# Gallus gallus Deoxynucleoside triphosphate triphosphohydrolase SAMHD1 (SAMHD1)

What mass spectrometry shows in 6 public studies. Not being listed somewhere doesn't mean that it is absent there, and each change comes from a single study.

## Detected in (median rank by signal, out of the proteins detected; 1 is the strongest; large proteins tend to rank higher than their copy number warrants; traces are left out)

  bursa of Fabricius (Gallus gallus with Reticuloendotheliosis virus): rank 1100 of 5600 (1 study)
  DT40 cells: rank 1100 of 5100 (2 studies, 1000 to 1100)
  brain: rank 2700 of 6300 (1 study)
  liver: rank 3600 of 5300 (1 study)

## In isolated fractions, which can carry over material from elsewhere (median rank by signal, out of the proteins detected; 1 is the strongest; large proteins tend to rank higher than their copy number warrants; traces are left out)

  DT40 cells, chromatin: rank 700 of 4200 (1 study)

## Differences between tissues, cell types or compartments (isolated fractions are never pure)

  migrasomes (collagen) vs cell body — Gallus gallus embryo cells — 1.9-fold lower (n=3)
  migrasomes (trypsin) vs cell body — Gallus gallus embryo cells — 1.9-fold lower (n=2)